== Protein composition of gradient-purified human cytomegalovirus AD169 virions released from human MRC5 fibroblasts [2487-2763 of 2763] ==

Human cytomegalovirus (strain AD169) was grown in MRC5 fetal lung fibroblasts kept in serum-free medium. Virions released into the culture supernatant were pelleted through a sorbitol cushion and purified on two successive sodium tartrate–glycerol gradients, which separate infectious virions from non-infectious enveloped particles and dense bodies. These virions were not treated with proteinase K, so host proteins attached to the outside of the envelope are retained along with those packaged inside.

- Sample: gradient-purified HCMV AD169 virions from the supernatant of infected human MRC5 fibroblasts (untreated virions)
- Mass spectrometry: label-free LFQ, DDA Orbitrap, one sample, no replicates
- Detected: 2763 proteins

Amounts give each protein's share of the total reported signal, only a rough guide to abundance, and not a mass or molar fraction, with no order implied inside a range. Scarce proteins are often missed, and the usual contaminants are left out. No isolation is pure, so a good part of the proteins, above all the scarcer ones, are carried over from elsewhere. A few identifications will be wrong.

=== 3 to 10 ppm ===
- Alanine--tRNA ligase, mitochondrial (AARS2) [annotated in: mitochondrion]
- Double-stranded RNA-specific adenosine deaminase (ADAR) [annotated in: cytoplasm and nucleus]
- AH receptor-interacting protein (AIP) [annotated in: cytoplasm]
- DCC-interacting protein 13-alpha (APPL1) [annotated in: early endosome membrane and nucleus]
- Polyamine-transporting ATPase 13A3 (ATP13A3) [annotated in: recycling endosome membrane and early endosome membrane]
- Lipid droplet-regulating VLDL assembly factor AUP1 (AUP1) [annotated in: endoplasmic reticulum and lipid droplet]
- Bone morphogenetic protein 1 (BMP1) [annotated in: Golgi and secreted]
- Calpain-7 (CAPN7) [annotated in: nucleus]
- Caspase-3 (CASP3) [annotated in: cytoplasm]
- Protein CDV3 homolog (CDV3) [annotated in: cytoplasm]
- Charged multivesicular body protein 3 (CHMP3) [annotated in: cytoplasm and cytosol]
- Cyclin-dependent kinases regulatory subunit 2 (CKS2)
- Casein kinase I isoform gamma-3 (CSNK1G3) [annotated in: cytoplasm]
- m7GpppX diphosphatase (DCPS) [annotated in: cytoplasm and nucleus]
- DnaJ homolog subfamily B member 2 (DNAJB2) [annotated in: cytoplasm and nucleus]
- Mitochondrial import inner membrane translocase subunit TIM14 (DNAJC19) [annotated in: mitochondrion]
- Dedicator of cytokinesis protein 9 (DOCK9) [annotated in: endomembrane system]
- Enhancer of mRNA-decapping protein 3 (EDC3) [annotated in: cytoplasm and p-body]
- EGF-containing fibulin-like extracellular matrix protein 1 (EFEMP1) [annotated in: secreted and extracellular space]
- Epidermal growth factor receptor substrate 15-like 1 (EPS15L1) [annotated in: cell membrane and nucleus]
- Vitamin K-dependent gamma-carboxylase (GGCX) [annotated in: endoplasmic reticulum]
- GRB10-interacting GYF protein 2 (GIGYF2)
- Glutamate-rich WD repeat-containing protein 1 (GRWD1) [annotated in: nucleus and nucleolus]
- Hepatoma-derived growth factor (HDGF) [annotated in: nucleus and cytoplasm]
- Protein HGH1 homolog (HGH1)
- E3 ubiquitin-protein ligase Itchy homolog (ITCH) [annotated in: cell membrane and cytoplasm]
- Kinesin-associated protein 3 (KIFAP3)
- Kelch-like protein 24 (KLHL24) [annotated in: perikaryon and cell projection]
- Transport and Golgi organization protein 1 homolog (MIA3) [annotated in: endoplasmic reticulum]
- Calcium uptake protein 2, mitochondrial (MICU2) [annotated in: mitochondrion]
- Molybdopterin synthase sulfur carrier subunit (MOCS2) [annotated in: cytoplasm and cytosol]
- Double-strand break repair protein MRE11 (MRE11) [annotated in: nucleus and chromosome]
- Large ribosomal subunit protein mL44 (MRPL44) [annotated in: mitochondrion]
- Small ribosomal subunit protein uS7m (MRPS7) [annotated in: mitochondrion]
- Methylsterol monooxygenase 1 (MSMO1) [annotated in: endoplasmic reticulum]
- Deaminated glutathione amidase (NIT1) [annotated in: mitochondrion and cytoplasm]
- Nucleolar protein 58 (NOP58) [annotated in: nucleus and nucleolus]
- Protein PALS2 (PALS2) [annotated in: membrane]
- PRKC apoptosis WT1 regulator protein (PAWR) [annotated in: cytoplasm and nucleus]
- Serine/threonine-protein phosphatase 6 regulatory subunit 1 (PPP6R1) [annotated in: cytoplasm]
- Serine/threonine-protein kinase D1 (PRKD1) [annotated in: cytoplasm and cell membrane]
- mRNA export factor RAE1 (RAE1) [annotated in: cytoplasm and nucleus]
- Ribonuclease 4 (RNASE4) [annotated in: secreted]
- Rho-related GTP-binding protein RhoE (RND3) [annotated in: Golgi]
- NAD(+) hydrolase SARM1 (SARM1) [annotated in: cytoplasm and cell projection]
- Protein adenylyltransferase SelO, mitochondrial (SELENOO) [annotated in: mitochondrion]
- SH3 and PX domain-containing protein 2B (SH3PXD2B) [annotated in: cytoplasm and cell projection]
- Sigma non-opioid intracellular receptor 1 (SIGMAR1) [annotated in: nucleus and cytoplasmic vesicle]
- Sorting nexin-30 (SNX30) [annotated in: early endosome membrane]
- SLIT-ROBO Rho GTPase-activating protein 2 (SRGAP2) [annotated in: cell membrane and cell projection]
- Striatin-interacting protein 1 (STRIP1) [annotated in: cytoplasm]
- Syntaxin-16 (STX16) [annotated in: Golgi and cytoplasm]
- Syntaxin-binding protein 5 (STXBP5) [annotated in: cytoplasm and cell membrane]
- Tapasin (TAPBP) [annotated in: endoplasmic reticulum]
- TBC1 domain family member 13 (TBC1D13) [annotated in: membrane and cytoplasm]
- Metalloproteinase inhibitor 1 (TIMP1) [annotated in: secreted]
- Thymidine kinase, cytosolic (TK1) [annotated in: cytoplasm]
- Mitochondrial import receptor subunit TOM34 (TOMM34) [annotated in: cytoplasm and mitochondrion]
- Pachytene checkpoint protein 2 homolog (TRIP13)
- Tetraspanin-13 (TSPAN13) [annotated in: membrane]
- Gamma-tubulin complex component 3 (TUBGCP3) [annotated in: cytoplasm and cytoskeleton]
- Guanine nucleotide exchange factor VAV2 (VAV2)
- 5'-3' exoribonuclease 1 (XRN1) [annotated in: cytoplasm]

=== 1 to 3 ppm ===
- Isobutyryl-CoA dehydrogenase, mitochondrial (ACAD8) [annotated in: mitochondrion]
- Short/branched chain specific acyl-CoA dehydrogenase, mitochondrial (ACADSB) [annotated in: mitochondrion]
- Acylphosphatase-1 (ACYP1)
- Adenylate cyclase type 9 (ADCY9) [annotated in: cell membrane]
- ATPase family gene 2 protein homolog B (AFG2B) [annotated in: cytoplasm and cytoskeleton]
- RAC-alpha serine/threonine-protein kinase (AKT1) [annotated in: cytoplasm and nucleus]
- Aldehyde dehydrogenase family 3 member B1 (ALDH3B1) [annotated in: cell membrane]
- Alpha-1,2-mannosyltransferase ALG9 (ALG9) [annotated in: endoplasmic reticulum]
- Anaphase-promoting complex subunit 7 (ANAPC7) [annotated in: cytoplasm and cytoskeleton]
- Ankyrin-2 (ANK2) [annotated in: cytoplasm and cytoskeleton]
- Apolipoprotein D (APOD) [annotated in: secreted]
- MICOS complex subunit MIC26 (APOO) [annotated in: mitochondrion and secreted]
- ADP-ribosylation factor GTPase-activating protein 1 (ARFGAP1) [annotated in: cytoplasm and Golgi]
- Rho GTPase-activating protein 12 (ARHGAP12)
- Rho GTPase-activating protein 18 (ARHGAP18) [annotated in: cytoplasm]
- Rho guanine nucleotide exchange factor 12 (ARHGEF12) [annotated in: cytoplasm and membrane]
- E3 ubiquitin-protein ligase ARIH2 (ARIH2) [annotated in: nucleus and cytoplasm]
- Armadillo repeat-containing X-linked protein 1 (ARMCX1) [annotated in: mitochondrion]
- Arf-GAP with SH3 domain, ANK repeat and PH domain-containing protein 1 (ASAP1) [annotated in: cytoplasm and membrane]
- Autophagy protein 5 (ATG5) [annotated in: cytoplasm and preautophagosomal structure membrane]
- V-type proton ATPase 16 kDa proteolipid subunit c (ATP6V0C) [annotated in: cytoplasmic vesicle and clathrin-coated vesicle membrane]
- Copper-transporting ATPase 1 (ATP7A) [annotated in: Golgi and cell membrane]
- Phospholipid-transporting ATPase ID (ATP8B2) [annotated in: cell membrane and endoplasmic reticulum]
- BAG family molecular chaperone regulator 3 (BAG3) [annotated in: nucleus and cytoplasm]
- Bcl-2 homologous antagonist/killer (BAK1) [annotated in: mitochondrion]
- BBSome complex member BBS1 (BBS1) [annotated in: cell projection and cilium membrane]
- 2-oxoisovalerate dehydrogenase subunit alpha, mitochondrial (BCKDHA) [annotated in: mitochondrion]
- Coiled-coil and C2 domain-containing protein 1B (CC2D1B) [annotated in: nucleus]
- Codanin-1 (CDAN1) [annotated in: cytoplasm and nucleus]
- Cell division cycle protein 16 homolog (CDC16) [annotated in: cytoplasm and cytoskeleton]
- CUB domain-containing protein 1 (CDCP1) [annotated in: cell membrane and secreted]
- Ceramide transfer protein (CERT1) [annotated in: cytoplasm and Golgi]
- Charged multivesicular body protein 1b (CHMP1B) [annotated in: cytoplasm and cytosol]
- N-chimaerin (CHN1)
- Probable cytosolic iron-sulfur protein assembly protein CIAO1 (CIAO1) [annotated in: cytoplasm]
- CLIP-associating protein 2 (CLASP2) [annotated in: cytoplasm and cytoskeleton]
- Cordon-bleu protein-like 1 (COBLL1)
- Copine-7 (CPNE7) [annotated in: cytoplasm and nucleus]
- Cleavage and polyadenylation specificity factor subunit 6 (CPSF6) [annotated in: nucleus and nucleoplasm]
- Cleavage and polyadenylation specificity factor subunit 7 (CPSF7) [annotated in: nucleus and cytoplasm]
- Protein disulfide isomerase CRELD1 (CRELD1) [annotated in: membrane]
- Lambda-crystallin homolog (CRYL1) [annotated in: cytoplasm]
- Cathepsin Z (CTSZ) [annotated in: lysosome]
- NADH-cytochrome b5 reductase 2 (CYB5R2)
- Cytoplasmic FMR1-interacting protein 2 (CYFIP2) [annotated in: cytoplasm and nucleus]
- Diacylglycerol lipase-beta (DAGLB) [annotated in: cell membrane]
- Peroxisomal 2,4-dienoyl-CoA reductase [(3E)-enoyl-CoA-producing] (DECR2) [annotated in: peroxisome]
- D-glutamate cyclase, mitochondrial (DGLUCY) [annotated in: mitochondrion]
- Putative ATP-dependent RNA helicase DHX57 (DHX57)
- Dedicator of cytokinesis protein 10 (DOCK10) [annotated in: nucleus and cytoplasm]
- Extracellular matrix protein 1 (ECM1) [annotated in: secreted and extracellular space]
- Evolutionarily conserved signaling intermediate in Toll pathway, mitochondrial (ECSIT) [annotated in: cytoplasm and nucleus]
- EGF-containing fibulin-like extracellular matrix protein 2 (EFEMP2) [annotated in: secreted and extracellular space]
- Eukaryotic translation initiation factor 4B (EIF4B)
- Epidermal growth factor receptor kinase substrate 8 (EPS8) [annotated in: cytoplasm and cell cortex]
- Protein FAM98B (FAM98B) [annotated in: nucleus and cytoplasm]
- Protocadherin Fat 4 (FAT4) [annotated in: membrane]
- Flap endonuclease 1 (FEN1) [annotated in: nucleus and nucleolus]
- Acidic fibroblast growth factor intracellular-binding protein (FIBP) [annotated in: nucleus and endomembrane system]
- FK506-binding protein 15 (FKBP15) [annotated in: cytoplasm and cell projection]
- Fragile X messenger ribonucleoprotein 1 (FMR1) [annotated in: cytoplasm and cytoplasmic ribonucleoprotein granule]
- Formin-binding protein 1 (FNBP1) [annotated in: cytoplasm and cytoskeleton]
- Fibronectin type-III domain-containing protein 3A (FNDC3A) [annotated in: Golgi]
- Gigaxonin (GAN) [annotated in: cytoplasm and cytoskeleton]
- Glutamine amidotransferase-like class 1 domain-containing protein 1 (GATD1) [annotated in: secreted and early endosome]
- Guanine nucleotide-binding protein G(I)/G(S)/G(O) subunit gamma-10 (GNG10) [annotated in: cell membrane]
- Golgi integral membrane protein 4 (GOLIM4) [annotated in: Golgi and endosome membrane]
- Protein GOLM2 (GOLM2) [annotated in: membrane]
- Histidine--tRNA ligase, mitochondrial (HARS2) [annotated in: mitochondrion]
- Hexokinase-2 (HK2) [annotated in: mitochondrion and cytoplasm]
- Protein Hook homolog 3 (HOOK3) [annotated in: cytoplasm and cytoskeleton]
- Intraflagellar transport protein 140 homolog (IFT140) [annotated in: cytoplasm and cytoskeleton]
- Insulin-like growth factor 1 receptor (IGF1R) [annotated in: cell membrane]
- Inhibitor of nuclear factor kappa-B kinase subunit beta (IKBKB) [annotated in: cytoplasm and nucleus]
- Inositol polyphosphate 4-phosphatase type II (INPP4B)
- Phosphatidylinositol 3,4,5-trisphosphate 5-phosphatase 2 (INPPL1) [annotated in: cytoplasm and cytosol]
- Importin-11 (IPO11) [annotated in: cytoplasm and nucleus]
- KIF-binding protein (KIFBP) [annotated in: cytoplasm and cytoskeleton]
- Endoribonuclease LACTB2 (LACTB2) [annotated in: mitochondrion]
- Lysosomal-associated transmembrane protein 4A (LAPTM4A) [annotated in: endomembrane system]
- La-related protein 1 (LARP1) [annotated in: cytoplasm and cytoplasmic granule]
- Leucine carboxyl methyltransferase 1 (LCMT1)
- LIM domain-containing protein 1 (LIMD1) [annotated in: cytoplasm and nucleus]
- Lamin-B2 (LMNB2) [annotated in: nucleus]
- Limbic system-associated membrane protein (LSAMP) [annotated in: cell membrane]
- Microtubule-associated serine/threonine-protein kinase 3 (MAST3) [annotated in: cytoplasm]
- DNA replication licensing factor MCM3 (MCM3) [annotated in: nucleus and chromosome]
- Uroporphyrinogen-III synthase (Mgu) [annotated in: cytoplasm and cytosol]
- Large ribosomal subunit protein uL1m (MRPL1) [annotated in: mitochondrion]
- Large ribosomal subunit protein uL15m (MRPL15) [annotated in: mitochondrion]
- Large ribosomal subunit protein mL46 (MRPL46) [annotated in: mitochondrion]
- Large ribosomal subunit protein mL65 (MRPS30) [annotated in: mitochondrion]
- Small ribosomal subunit protein uS5m (MRPS5) [annotated in: mitochondrion]
- 5-formyltetrahydrofolate cyclo-ligase (MTHFS) [annotated in: cytoplasm]
- Myotubularin (MTM1) [annotated in: cytoplasm and cell membrane]
- Phosphatidylinositol-3-phosphate phosphatase MTMR1 (MTMR1) [annotated in: cell membrane and cytoplasm]
- E3 ubiquitin-protein ligase MYCBP2 (MYCBP2) [annotated in: nucleus and cell projection]
- Glutamine-dependent NAD(+) synthetase (NADSYN1)
- Neurobeachin-like protein 1 (NBEAL1)
- Nuclear factor NF-kappa-B p105 subunit (NFKB1) [annotated in: cytoplasm and nucleus]
- NIF3-like protein 1 (NIF3L1) [annotated in: cytoplasm and nucleus]
- Neurolysin, mitochondrial (NLN) [annotated in: mitochondrion and cytoplasm]
- NLR family member X1 (NLRX1) [annotated in: mitochondrion]
- 60S ribosomal export protein NMD3 (NMD3) [annotated in: cytoplasm and nucleus]
- Nucleoside diphosphate kinase 3 (NME3) [annotated in: mitochondrion and cytoplasm]
- N-myc-interactor (NMI) [annotated in: cytoplasm and nucleus]
- Atrial natriuretic peptide receptor 2 (NPR2) [annotated in: cell membrane]
- N-terminal Xaa-Pro-Lys N-methyltransferase 1 (NTMT1) [annotated in: nucleus]
- Nuclear pore complex protein Nup155 (NUP155) [annotated in: nucleus and nuclear pore complex]
- Oxysterol-binding protein-related protein 3 (OSBPL3) [annotated in: endoplasmic reticulum and cytoplasm]
- Probable proline--tRNA ligase, mitochondrial (PARS2) [annotated in: mitochondrion]
- Proliferating cell nuclear antigen (PCNA) [annotated in: nucleus]
- Choline-phosphate cytidylyltransferase A (PCYT1A) [annotated in: cytoplasm and cytosol]
- Phosphoinositide 3-kinase regulatory subunit 4 (PIK3R4) [annotated in: late endosome and cytoplasmic vesicle]
- Serine/threonine-protein kinase N1 (PKN1) [annotated in: cytoplasm and nucleus]
- Plakophilin-2 (PKP2) [annotated in: nucleus and cell junction]
- 1-phosphatidylinositol 4,5-bisphosphate phosphodiesterase beta-3 (PLCB3) [annotated in: cytoplasm and membrane]
- DNA-directed RNA polymerases I and III subunit RPAC1 (POLR1C) [annotated in: nucleus and nucleolus]
- cAMP-dependent protein kinase type II-beta regulatory subunit (PRKAR2B) [annotated in: cytoplasm and cell membrane]
- Pre-mRNA-processing factor 6 (PRPF6) [annotated in: nucleus and nucleoplasm]
- Proteasome assembly chaperone 2 (PSMG2) [annotated in: nucleus]
- Queuine tRNA-ribosyltransferase catalytic subunit 1 (QTRT1) [annotated in: cytoplasm and mitochondrion]
- Ras-related protein Rab-11A (RAB11A) [annotated in: cell membrane and endosome membrane]
- Ras-related protein Rab-30 (RAB30) [annotated in: membrane and Golgi]
- Rab5 GDP/GTP exchange factor (RABGEF1) [annotated in: cytoplasm and early endosome]
- Geranylgeranyl transferase type-2 subunit beta (RABGGTB)
- RalBP1-associated Eps domain-containing protein 1 (REPS1) [annotated in: membrane and clathrin-coated pit]
- Rapamycin-insensitive companion of mTOR (RICTOR) [annotated in: cell membrane and endoplasmic reticulum]
- 2-5A-dependent ribonuclease (RNASEL) [annotated in: cytoplasm and mitochondrion]
- Sterile alpha motif domain-containing protein 9 (SAMD9) [annotated in: cytoplasm]
- SCY1-like protein 2 (SCYL2) [annotated in: cytoplasmic vesicle and clathrin-coated vesicle]
- Stromal cell-derived factor 2 (SDF2) [annotated in: secreted]
- Beta-sarcoglycan (SGCB) [annotated in: cell membrane and sarcolemma]
- Epsilon-sarcoglycan (SGCE) [annotated in: cell membrane and sarcolemma]
- Leucine-rich repeat protein SHOC-2 (SHOC2) [annotated in: cytoplasm and nucleus]
- NAD-dependent protein deacylase sirtuin-5, mitochondrial (SIRT5) [annotated in: mitochondrion and cytoplasm]
- Mitochondrial glutamate carrier 1 (SLC25A22) [annotated in: mitochondrion]
- Choline transporter-like protein 1 (SLC44A1) [annotated in: cell membrane and mitochondrion]
- Sodium bicarbonate cotransporter 3 (SLC4A7) [annotated in: basolateral cell membrane and apical cell membrane]
- Mothers against decapentaplegic homolog 1 (SMAD1) [annotated in: cytoplasm and nucleus]
- Structural maintenance of chromosomes protein 4 (SMC4) [annotated in: nucleus and cytoplasm]
- Serine palmitoyltransferase 2 (SPTLC2) [annotated in: endoplasmic reticulum]
- Serine/arginine-rich splicing factor 10 (SRSF10) [annotated in: nucleus and cytoplasm]
- Double-stranded RNA-binding protein Staufen homolog 1 (STAU1) [annotated in: cytoplasm and rough endoplasmic reticulum]
- Steryl-sulfatase (STS) [annotated in: cytoplasmic vesicle and secretory vesicle]
- Dolichyl-diphosphooligosaccharide--protein glycosyltransferase subunit STT3B (STT3B) [annotated in: endoplasmic reticulum]
- Small ubiquitin-related modifier 1 (SUMO1) [annotated in: nucleus and cytoplasm]
- Synaptojanin-1 (SYNJ1) [annotated in: cytoplasm and perinuclear region]
- Serine/threonine-protein kinase TAO3 (TAOK3) [annotated in: cytoplasm and cell membrane]
- TBC1 domain family member 10B (TBC1D10B) [annotated in: cytoplasm and cell membrane]
- TBC1 domain family member 17 (TBC1D17) [annotated in: cytoplasmic vesicle and autophagosome]
- TBC1 domain family member 7 (TBC1D7) [annotated in: lysosome and cytoplasmic vesicle]
- Testis-expressed protein 2 (TEX2) [annotated in: endoplasmic reticulum and nucleus]
- Trans-Golgi network integral membrane protein 2 (TGOLN2) [annotated in: cell membrane and Golgi]
- Thiamine-triphosphatase (THTPA) [annotated in: cytoplasm]
- Tight junction-associated protein 1 (TJAP1) [annotated in: Golgi and cell junction]
- Transmembrane protein 214 (TMEM214) [annotated in: endoplasmic reticulum]
- Transmembrane protein 222 (TMEM222) [annotated in: membrane and cell projection]
- Transmembrane protein 87B (TMEM87B) [annotated in: Golgi]
- EKC/KEOPS complex subunit TP53RK (TP53RK) [annotated in: cytoplasm and nucleus]
- Protein-tyrosine sulfotransferase 1 (TPST1) [annotated in: Golgi]
- Triple functional domain protein (TRIO) [annotated in: cytoplasm and cell projection]
- Hamartin (TSC1) [annotated in: lysosome and cytoplasm]
- Thiosulfate sulfurtransferase (TST) [annotated in: mitochondrion]
- Tetratricopeptide repeat protein 21B (TTC21B) [annotated in: cytoplasm and cytoskeleton]
- Thioredoxin reductase 2, mitochondrial (TXNRD2) [annotated in: mitochondrion]
- Ubiquitin-conjugating enzyme E2 variant 2 (UBE2V2)
- Ubiquitin carboxyl-terminal hydrolase isozyme L5 (UCHL5) [annotated in: cytoplasm and nucleus]
- UDP-glucose:glycoprotein glucosyltransferase 2 (UGGT2) [annotated in: endoplasmic reticulum]
- DNA primase (UL70) from Human cytomegalovirus [annotated in: host nucleus]
- Ubiquinol-cytochrome c reductase complex assembly factor 1 (UQCC1) [annotated in: mitochondrion and cytoplasmic vesicle]
- Vesicle-associated membrane protein 5 (VAMP5) [annotated in: cell membrane and endomembrane system]
- Vesicle-associated membrane protein 7 (VAMP7) [annotated in: cytoplasmic vesicle and secretory vesicle membrane]
- Vang-like protein 1 (VANGL1) [annotated in: cell membrane]
- Synaptic vesicle membrane protein VAT-1 homolog-like (VAT1L)
- Deubiquitinating protein VCPIP1 (VCPIP1) [annotated in: nucleus and cytoplasm]
- Vacuolar protein-sorting-associated protein 36 (VPS36) [annotated in: cytoplasm and endosome]
- Vacuolar protein sorting-associated protein 52 homolog (VPS52) [annotated in: Golgi and endosome membrane]
- WD repeat-containing protein 19 (WDR19) [annotated in: cell projection and cilium]
- WD repeat domain phosphoinositide-interacting protein 2 (WIPI2) [annotated in: preautophagosomal structure membrane]
- Serine/threonine-protein kinase WNK1 (WNK1) [annotated in: cytoplasm and nucleus]
- Solute carrier family 53 member 1 (XPR1) [annotated in: cell membrane]

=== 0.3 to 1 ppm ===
- Lysosomal acid phosphatase (ACP2) [annotated in: lysosome]
- Brefeldin A-inhibited guanine nucleotide-exchange protein 2 (ARFGEF2) [annotated in: cytoplasm and membrane]
- Tether containing UBX domain for GLUT4 (ASPSCR1) [annotated in: endomembrane system and endoplasmic reticulum]
- BLOC-1-related complex subunit 7 (BORCS7) [annotated in: lysosome]
- Calcium/calmodulin-dependent protein kinase type 1 (CAMK1) [annotated in: cytoplasm and nucleus]
- Protein canopy homolog 3 (CNPY3) [annotated in: endoplasmic reticulum]
- Carboxy-terminal domain RNA polymerase II polypeptide A small phosphatase 1 (CTDSP1) [annotated in: nucleus]
- Cytoplasmic tRNA 2-thiolation protein 2 (CTU2) [annotated in: cytoplasm]
- DNA fragmentation factor subunit alpha (DFFA) [annotated in: cytoplasm]
- Ephrin type-B receptor 4 (EPHB4) [annotated in: cell membrane]
- Geranylgeranyl pyrophosphate synthase (GGPS1) [annotated in: cytoplasm and perinuclear region]
- High mobility group protein HMG-I/HMG-Y (HMGA1) [annotated in: nucleus and chromosome]
- Integrin alpha-11 (ITGA11) [annotated in: membrane]
- Katanin p60 ATPase-containing subunit A-like 1 (KATNAL1) [annotated in: cytoplasm and cytoskeleton]
- Mixed lineage kinase domain-like protein (MLKL) [annotated in: cytoplasm and cell membrane]
- Cytoplasmic protein NCK2 (NCK2) [annotated in: cytoplasm and endoplasmic reticulum]
- Uncharacterized protein IRL13 (P16811) from Human cytomegalovirus
- Programmed cell death protein 5 (PDCD5)
- Phosphatidylinositol 4,5-bisphosphate 3-kinase catalytic subunit delta isoform (PIK3CD) [annotated in: cytoplasm]
- Protein phosphatase 1 regulatory subunit 12C (PPP1R12C) [annotated in: cytoplasm and cytoskeleton]
- Serine/threonine-protein phosphatase 2A 56 kDa regulatory subunit alpha isoform (PPP2R5A) [annotated in: cytoplasm and nucleus]
- Rab GTPase-binding effector protein 1 (RABEP1) [annotated in: cytoplasm and early endosome]
- E3 SUMO-protein ligase RanBP2 (RANBP2) [annotated in: nucleus and nuclear pore complex]
- Serine/threonine-protein kinase 11-interacting protein (STK11IP) [annotated in: cytoplasm]
- Striatin (STRN) [annotated in: cytoplasm and membrane]
- Extracellular sulfatase Sulf-1 (SULF1) [annotated in: endoplasmic reticulum and Golgi]
- Transducin beta-like protein 3 (TBL3) [annotated in: nucleus and nucleolus]
- Teneurin-4 (TENM4) [annotated in: cell membrane and cell projection]
- Transmembrane protein 201 (TMEM201) [annotated in: nucleus and cytoplasm]
- Trafficking protein particle complex subunit 9 (TRAPPC9) [annotated in: Golgi and endoplasmic reticulum]
- U3 small nucleolar RNA-associated protein 6 homolog (UTP6) [annotated in: nucleus and nucleolus]
- Vacuolar protein sorting-associated protein 4A (VPS4A) [annotated in: late endosome membrane and midbody]